Pseudomonas putida PP_4932 (D-arabinose 1-dehydrogenase) [Q88D95]

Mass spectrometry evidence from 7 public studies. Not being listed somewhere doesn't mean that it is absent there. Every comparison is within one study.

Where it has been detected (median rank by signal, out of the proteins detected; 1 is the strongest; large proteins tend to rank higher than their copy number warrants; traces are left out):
- cultured cells	rank 1400 of 2200 (7 studies, 1100 to 2200)

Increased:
- Pseudomonas putida KT2440 engineered strain 2595 | 48 h vs 8 h in deepwell plates | 2.2× (n=3)
- Pseudomonas putida KT2440 engineered strain 2595 | 24 h vs 8 h in tubes | 1.6× (n=3)
- Pseudomonas putida KT2440 engineered strain 2595 | 48 h vs 8 h in tubes | 1.6× (n=3)

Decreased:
- engineered Pseudomonas putida KT2440 strain grown in M9 minimal medium | p-coumarate added to D-alanine and L-malate vs D-alanine and L-malate alone | 2.5× (n=3)
- Pseudomonas putida KT2440 cells | 0.5 uM PQQ vs DMSO, start-phase culture | 1.6× (n=4)